## Staphylococcus aureus SAOUHSC_02265 Accessory gene regulator protein A

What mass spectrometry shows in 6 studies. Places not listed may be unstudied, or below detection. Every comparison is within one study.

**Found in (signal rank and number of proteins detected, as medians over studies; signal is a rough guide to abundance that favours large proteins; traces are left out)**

- cultured cells  rank 540 of 1600 (4 studies, 420 to 850)

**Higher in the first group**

- sorafenib-resistant isolate (3rd) vs wild type [Staphylococcus aureus NCTC 8325 cells grown in B medium]: 1.6x (n=4)
- A549 cell infection environment vs TSB medium [ciprofloxacin-resistant Staphylococcus aureus (strain NCTC 8325 background)]: 2.2x (n=3)
- A549 cell infection environment vs TSB medium [ciprofloxacin-sensitive Staphylococcus aureus (strain NCTC 8325 background)]: 2.5x (n=3)
- TiO2 nanotube surface vs plain 3D-printed titanium surface [Staphylococcus aureus NCTC 8325 bacteria adhered to 3D-printed Ti-6Al-4V ELI surfaces for 8 h]: 1.8x (n=3)

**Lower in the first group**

- ciprofloxacin-resistant vs ciprofloxacin-sensitive strain, both in TSB medium [ciprofloxacin-resistant Staphylococcus aureus (strain NCTC 8325 background) vs ciprofloxacin-sensitive Staphylococcus aureus (strain NCTC 8325 background)]: 1.8x (n=3)
- monensin-resistant mutant 2 vs susceptible parent strain [Staphylococcus aureus USA300 JE2 strains grown in Mueller-Hinton broth]: 2.1x (n=2)
- monensin-resistant mutant 3 vs susceptible parent strain [Staphylococcus aureus USA300 JE2 strains grown in Mueller-Hinton broth]: 2.9x (n=2)
- monensin-resistant mutant 4 vs susceptible parent strain [Staphylococcus aureus USA300 JE2 strains grown in Mueller-Hinton broth]: 1.5x (n=2)
- 3.13 µM I16 vs DMSO, exponential phase [Staphylococcus aureus NCTC 8325 cultures in exponential growth phase]: 2.4x (n=3)
- 3.13 µM I16 vs DMSO, stationary phase [Staphylococcus aureus NCTC 8325 cultures in stationary growth phase]: 2.9x (n=3)